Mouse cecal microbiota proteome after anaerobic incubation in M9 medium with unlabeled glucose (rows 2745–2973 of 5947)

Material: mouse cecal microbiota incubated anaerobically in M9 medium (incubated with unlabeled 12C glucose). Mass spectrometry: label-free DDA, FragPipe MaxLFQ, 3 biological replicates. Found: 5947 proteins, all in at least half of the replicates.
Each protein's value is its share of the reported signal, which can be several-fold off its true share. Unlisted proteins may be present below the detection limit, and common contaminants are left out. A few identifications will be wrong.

mupirocin-resistant isoleucine--tRNA ligase MupB (MGYG000330780_01994): 68 ppm; hypothetical protein (MGYG000371189_01191): 68 ppm; N-acetylmannosamine kinase (MGYG000343307_00233): 68 ppm; Lon protease 1 (MGYG000424786_00454): 68 ppm; Caffeyl-CoA reductase-Etf complex subunit CarD (MGYG000325401_01027): 68 ppm; Uronate isomerase (MGYG000337415_00489): 68 ppm; Histidinol-phosphate aminotransferase (MGYG000326778_01768): 68 ppm; Methylmalonyl-CoA mutase large subunit (MGYG000325010_01708): 67 ppm; Thiol-disulfide oxidoreductase ResA (MGYG000391876_00355): 67 ppm.
Oligopeptide-binding protein OppA (MGYG000346357_02036): 67 ppm; Orotate phosphoribosyltransferase (MGYG000407876_00249): 67 ppm; Corrinoid/iron-sulfur protein small subunit (MGYG000324229_00639): 67 ppm; 50S ribosomal protein L18 (MGYG000324231_00919): 67 ppm; Putative beta-glucuronidase (MGYG000343557_01924): 67 ppm; Pyruvate, phosphate dikinase (MGYG000430406_01653): 67 ppm; 50S ribosomal protein L2 (MGYG000354019_02159): 67 ppm; Sporulation initiation inhibitor protein Soj (MGYG000324474_01472): 67 ppm; Fructose-bisphosphate aldolase (MGYG000325639_01357): 67 ppm.
hypothetical protein (MGYG000345929_01192): 67 ppm; hypothetical protein (MGYG000434424_01065): 67 ppm; Phosphoenolpyruvate carboxykinase (ATP) (MGYG000328544_00757): 67 ppm; Outer membrane protein MIP (MGYG000324318_00144): 67 ppm; 30S ribosomal protein S3 (MGYG000325368_02281): 67 ppm; hypothetical protein (MGYG000337746_01010): 67 ppm; Methanogen homoaconitase small subunit (MGYG000350663_01695): 67 ppm; Formate dehydrogenase H (MGYG000386353_00074): 67 ppm; hypothetical protein (MGYG000427431_00151): 66 ppm.
Regulatory protein AsnC (MGYG000324890_02160): 66 ppm; Na(+)-translocating ferredoxin:NAD(+) oxidoreductase complex subunit G (MGYG000327870_03176): 66 ppm; Caffeyl-CoA reductase-Etf complex subunit CarD (MGYG000384245_00101): 66 ppm; Ribosomal RNA large subunit methyltransferase I (MGYG000331866_00922): 66 ppm; HPr kinase/phosphorylase (MGYG000369289_01386): 66 ppm; Glyceraldehyde-3-phosphate dehydrogenase (MGYG000331879_00159): 66 ppm; hypothetical protein (MGYG000328890_01935): 66 ppm; Orotidine 5'-phosphate decarboxylase (MGYG000386231_02065): 66 ppm; putative ABC transporter ATP-binding protein (MGYG000324826_00454): 66 ppm.
Glucose-1-phosphate thymidylyltransferase 1 (MGYG000324366_03556): 66 ppm; UDP-3-O-acyl-N-acetylglucosamine deacetylase (MGYG000325706_00826): 66 ppm; Membrane protein insertase YidC (MGYG000334220_00081): 66 ppm; Pyruvate, phosphate dikinase (MGYG000321925_01516): 66 ppm; Chaperone protein DnaK (MGYG000361377_00799): 66 ppm; Phosphate acetyltransferase (MGYG000325775_00319): 66 ppm; Elongation factor Ts (MGYG000329205_01105): 66 ppm; Ketol-acid reductoisomerase (NADP(+)) (MGYG000321824_00643): 66 ppm; Glycerol kinase (MGYG000386319_01656): 66 ppm.
hypothetical protein (MGYG000342573_00685): 66 ppm; Propionyl-CoA carboxylase beta chain (MGYG000374462_00452): 66 ppm; Ribosomal large subunit pseudouridine synthase D (MGYG000365628_01658): 66 ppm; Actinorhodin polyketide putative beta-ketoacyl synthase 1 (MGYG000397836_02294): 66 ppm; Membrane lipoprotein TmpC (MGYG000327981_02181): 66 ppm; Pyruvate:ferredoxin oxidoreductase (MGYG000338439_01482): 66 ppm; Acetyl-CoA acetyltransferase (MGYG000338665_00751): 66 ppm; hypothetical protein (MGYG000390283_00117): 66 ppm; 50S ribosomal protein L3 (MGYG000328953_01920): 66 ppm.
hypothetical protein (MGYG000434364_00650): 66 ppm; Neopullulanase (MGYG000322266_01640): 66 ppm; Cytochrome bd ubiquinol oxidase subunit 1 (MGYG000326238_00129): 66 ppm; 50S ribosomal protein L11 (MGYG000396310_00363): 66 ppm; hypothetical protein (MGYG000332383_03366): 66 ppm; hypothetical protein (MGYG000430860_00828): 65 ppm; hypothetical protein (MGYG000348598_02885): 65 ppm; 50S ribosomal protein L13 (MGYG000322933_01916): 65 ppm; 50S ribosomal protein L24 (MGYG000388924_00043): 65 ppm.
hypothetical protein (MGYG000407050_01413): 65 ppm; Phosphoglycerate kinase (MGYG000351764_00297): 65 ppm; hypothetical protein (MGYG000385737_00094): 65 ppm; Desulfoferrodoxin (MGYG000327870_00757): 65 ppm; Long-chain-fatty-acid--CoA ligase (MGYG000375169_02608): 65 ppm; Oxaloacetate decarboxylase alpha chain (MGYG000325328_00985): 65 ppm; DNA-directed RNA polymerase subunit alpha (MGYG000322891_02325): 65 ppm; Ribose-5-phosphate isomerase B (MGYG000323950_03152): 65 ppm; RNA-binding protein YhbY (MGYG000336701_01025): 65 ppm.
Propionyl-CoA carboxylase beta chain (MGYG000325566_01949): 65 ppm; HTH-type transcriptional repressor NagR (MGYG000379898_00935): 65 ppm; 30S ribosomal protein S9 (MGYG000329535_02289): 65 ppm; Elongation factor Tu (MGYG000322523_02525): 65 ppm; 50S ribosomal protein L18 (MGYG000392426_01374): 65 ppm; Ribose-phosphate pyrophosphokinase (MGYG000337138_02005): 65 ppm; Beta-N-acetylglucosaminidase/beta-glucosidase (MGYG000325182_00775): 65 ppm; 3-oxoacyl-[acyl-carrier-protein] synthase 2 (MGYG000325738_01846): 65 ppm; Aspartate/prephenate aminotransferase (MGYG000331371_00633): 65 ppm.
Proton-translocating ferredoxin:NAD(+) oxidoreductase complex subunit C (MGYG000324376_01315): 65 ppm; 5-methyltetrahydropteroyltriglutamate--homocysteine methyltransferase (MGYG000325108_01891): 65 ppm; 30S ribosomal protein S9 (MGYG000325893_03174): 65 ppm; Glutamate decarboxylase (MGYG000325569_01068): 65 ppm; Elongation factor Tu (MGYG000323134_00476): 65 ppm; 30S ribosomal protein S10 (MGYG000346199_01107): 65 ppm; 50S ribosomal protein L15 (MGYG000345363_00146): 65 ppm; hypothetical protein (MGYG000405924_01330): 65 ppm; Formyl-CoA:oxalate CoA-transferase (MGYG000324429_01226): 65 ppm.
Apulose-4-phosphate transketolase subunit B (MGYG000346976_02827): 65 ppm; General stress protein 16U (MGYG000328377_00813): 65 ppm; Inosamine-phosphate amidinotransferase 1 (MGYG000428475_01231): 65 ppm; Ribosome-binding ATPase YchF (MGYG000379213_00199): 64 ppm; Polyribonucleotide nucleotidyltransferase (MGYG000322902_01596): 64 ppm; NADP-specific glutamate dehydrogenase (MGYG000365826_00154): 64 ppm; Mannitol-specific phosphotransferase enzyme IIA component (MGYG000330875_00204): 64 ppm; hypothetical protein (MGYG000322902_03382): 64 ppm; PTS system N-acetylglucosamine-specific EIICB component (MGYG000330191_01584): 64 ppm.
30S ribosomal protein S3 (MGYG000323572_01047): 64 ppm; Multidrug resistance protein MdtE (MGYG000332483_00578): 64 ppm; Pyruvate kinase (MGYG000370397_00957): 64 ppm; hypothetical protein (MGYG000347726_02426): 64 ppm; Phosphoserine aminotransferase (MGYG000335969_02891): 64 ppm; Glycine reductase complex component B subunit gamma (MGYG000328202_01289): 64 ppm; hypothetical protein (MGYG000426961_01157): 64 ppm; Phosphoenolpyruvate carboxykinase (ATP) (MGYG000343277_00439): 64 ppm; 50S ribosomal protein L7/L12 (MGYG000322408_02160): 64 ppm.
Stage 0 sporulation protein J (MGYG000329106_01085): 64 ppm; Autoinducer 2-binding protein LsrB (MGYG000370845_01174): 64 ppm; Translation initiation factor IF-2 (MGYG000325929_02546): 64 ppm; S-adenosylmethionine synthase (MGYG000336701_00145): 64 ppm; 50S ribosomal protein L5 (MGYG000321743_03313): 64 ppm; hypothetical protein (MGYG000323433_02982): 64 ppm; hypothetical protein (MGYG000329219_01511): 64 ppm; Pyruvate, phosphate dikinase (MGYG000373288_01331): 64 ppm; Elongation factor Tu (MGYG000347824_01085): 64 ppm.
Tyrosine--tRNA ligase (MGYG000331201_00183): 64 ppm; Elongation factor G (MGYG000323898_00270): 64 ppm; 4-alpha-glucanotransferase (MGYG000385947_00070): 64 ppm; hypothetical protein (MGYG000410026_02918): 63 ppm; 3-isopropylmalate dehydratase large subunit (MGYG000326448_01833): 63 ppm; Adenylate kinase (MGYG000331069_01454): 63 ppm; Tol-Pal system protein TolR (MGYG000328288_00303): 63 ppm; hypothetical protein (MGYG000382175_00988): 63 ppm; O-acetyl-L-homoserine sulfhydrylase (MGYG000406677_01988): 63 ppm.
Mannonate dehydratase (MGYG000419270_02942): 63 ppm; Phosphoribosylformylglycinamidine cyclo-ligase (MGYG000373940_01278): 63 ppm; Orotate phosphoribosyltransferase (MGYG000375932_00733): 63 ppm; Elongation factor Tu (MGYG000325880_00613): 63 ppm; Hydroxypyruvate reductase (MGYG000326834_01429): 63 ppm; Glucose-1-phosphate adenylyltransferase (MGYG000352400_00306): 63 ppm; Outer membrane protein 40 (MGYG000336579_00385): 63 ppm; Aspartate-semialdehyde dehydrogenase (MGYG000342316_00599): 63 ppm; Anaerobic nitric oxide reductase flavorubredoxin (MGYG000386992_00560): 63 ppm.
Chaperone protein DnaK (MGYG000326834_01188): 63 ppm; hypothetical protein (MGYG000429282_01725): 63 ppm; Branched-chain-amino-acid aminotransferase (MGYG000325597_01508): 63 ppm; DNA-directed RNA polymerase subunit beta' (MGYG000332338_01978): 63 ppm; Oligopeptide-binding protein OppA (MGYG000327192_00926): 63 ppm; Formate acetyltransferase (MGYG000393013_00244): 63 ppm; Chaperone protein ClpB (MGYG000327870_01018): 63 ppm; 30S ribosomal protein S4 (MGYG000322452_00445): 63 ppm; PTS system N-acetylglucosamine-specific EIICB component (MGYG000327981_01077): 63 ppm.
MGYG000367548_03207: 63 ppm; Phosphoribosylaminoimidazole-succinocarboxamide synthase (MGYG000331361_00438): 63 ppm; Internalin I (MGYG000407455_01403): 62 ppm; FeS cluster assembly protein SufB (MGYG000340547_00095): 62 ppm; 30S ribosomal protein S7 (MGYG000323309_00054): 62 ppm; Bifunctional NAD(P)H-hydrate repair enzyme Nnr (MGYG000331717_01237): 62 ppm; MGYG000368684_01343: 62 ppm; Chaperone protein DnaK (MGYG000393232_00287): 62 ppm; Chemotaxis protein CheY (MGYG000350499_01980): 62 ppm.
Ferredoxin-type protein NapF (MGYG000324769_03168): 62 ppm; Carbamoyl-phosphate synthase large chain (MGYG000322585_02856): 62 ppm; Serine hydroxymethyltransferase (MGYG000323369_00233): 62 ppm; S-adenosylmethionine:tRNA ribosyltransferase-isomerase (MGYG000323431_01140): 62 ppm; Elongation factor Tu (MGYG000322796_01979): 62 ppm; Oxaloacetate decarboxylase alpha chain (MGYG000325380_01478): 62 ppm; Polyribonucleotide nucleotidyltransferase (MGYG000325648_00341): 62 ppm; Translation initiation factor IF-2 (MGYG000322053_02479): 62 ppm; hypothetical protein (MGYG000387401_01895): 62 ppm.
DNA-directed RNA polymerase subunit beta (MGYG000347395_00407): 62 ppm; hypothetical protein (MGYG000324859_01325): 62 ppm; hypothetical protein (MGYG000321912_00795): 62 ppm; hypothetical protein (MGYG000328454_00685): 62 ppm; 60 kDa chaperonin (MGYG000325380_00255): 62 ppm; Pyruvate:ferredoxin oxidoreductase (MGYG000327940_01822): 62 ppm; Phosphoribosylformylglycinamidine cyclo-ligase (MGYG000328029_01681): 62 ppm; Methyl-accepting chemotaxis protein III (MGYG000325687_00744): 62 ppm; DNA-binding protein HU (MGYG000341597_00722): 62 ppm.
Chemotaxis protein CheA (MGYG000331991_02311): 62 ppm; Glycine reductase complex component B subunit gamma (MGYG000328777_01926): 62 ppm; putative M18 family aminopeptidase 1 (MGYG000372841_00772): 62 ppm; hypothetical protein (MGYG000325822_00740): 62 ppm; hypothetical protein (MGYG000407455_01245): 62 ppm; Multidrug resistance protein MdtA (MGYG000400022_01150): 62 ppm; Argininosuccinate lyase (MGYG000326346_01279): 62 ppm; Fatty acid oxidation complex subunit alpha (MGYG000332829_00117): 62 ppm; Chaperone protein HtpG (MGYG000325484_00571): 62 ppm.
hypothetical protein (MGYG000337508_00992): 62 ppm; Coenzyme A disulfide reductase (MGYG000328454_02894): 62 ppm; Argininosuccinate synthase (MGYG000325141_00499): 62 ppm; 30S ribosomal protein S2 (MGYG000341977_01287): 62 ppm; Pyruvate:ferredoxin oxidoreductase (MGYG000327786_00844): 62 ppm; 50S ribosomal protein L1 (MGYG000356837_02560): 62 ppm; Polyribonucleotide nucleotidyltransferase (MGYG000394817_02297): 62 ppm; Multidrug resistance protein MdtE (MGYG000327170_01999): 62 ppm; hypothetical protein (MGYG000381828_00754): 62 ppm.
Translation initiation factor IF-3 (MGYG000324259_02250): 61 ppm; Galectin-4 (Lgals4): 61 ppm; Carbamoyl-phosphate synthase large chain (MGYG000321973_01117): 61 ppm; Phosphoglycolate phosphatase (MGYG000363484_01520): 61 ppm; Elongation factor Tu (MGYG000377993_00974): 61 ppm; Aspartokinase 3 (MGYG000357520_01995): 61 ppm; Dihydroorotase (MGYG000386992_00552): 61 ppm; Bifunctional protein FolD protein (MGYG000352320_01433): 61 ppm; 30S ribosomal protein S8 (MGYG000337746_00654): 61 ppm.
5,10-methylenetetrahydrofolate reductase (MGYG000325475_00940): 61 ppm; Chemotaxis protein CheA (MGYG000356161_00260): 61 ppm; DNA polymerase I (MGYG000387120_02836): 61 ppm; Protein LEG1 homolog (Leg1): 61 ppm; Elongation factor G (MGYG000325676_01740): 61 ppm; Tyrosine-protein kinase wzc (MGYG000400397_00287): 61 ppm; 30S ribosomal protein S15 (MGYG000398394_01911): 61 ppm; Fumarate reductase flavoprotein subunit (MGYG000344520_00535): 61 ppm; Propionyl-CoA carboxylase beta chain (MGYG000329519_01804): 61 ppm.
Methionine import ATP-binding protein MetN (MGYG000390872_00242): 61 ppm; hypothetical protein (MGYG000417692_01974): 61 ppm; 30S ribosomal protein S1 (MGYG000324766_00498): 61 ppm; Neopullulanase 2 (MGYG000324876_01774): 61 ppm; Ribosome-binding ATPase YchF (MGYG000325250_00055): 61 ppm; Glucose-1-phosphate adenylyltransferase (MGYG000366085_02819): 61 ppm; Ketol-acid reductoisomerase (NAD(+)) (MGYG000321986_00539): 61 ppm; LL-diaminopimelate aminotransferase (MGYG000329235_02250): 61 ppm; hypothetical protein (MGYG000378432_01436): 61 ppm.
hypothetical protein (MGYG000326365_01860): 61 ppm; UDP-N-acetylglucosamine 4,6-dehydratase (inverting) (MGYG000322193_01632): 61 ppm; hypothetical protein (MGYG000358701_00203): 61 ppm; 30S ribosomal protein S12 (MGYG000386858_00865): 61 ppm; Rubrerythrin (MGYG000324138_02789): 60 ppm; Glutamate--tRNA ligase (MGYG000349428_00394): 60 ppm; Urease subunit gamma 2 (MGYG000375932_01334): 60 ppm; hypothetical protein (MGYG000349595_01774): 60 ppm; UDP-N-acetylmuramoyl-L-alanyl-D-glutamate--2,6-diaminopimelate ligase (MGYG000368744_00767): 60 ppm.
Hypoxanthine-guanine phosphoribosyltransferase (MGYG000427327_01095): 60 ppm; Oligosaccharides import ATP-binding protein MsmX (MGYG000376333_02433): 60 ppm; Propionyl-CoA:succinate CoA transferase (MGYG000333477_00499): 60 ppm; Glycogen synthase (MGYG000387511_00568): 60 ppm.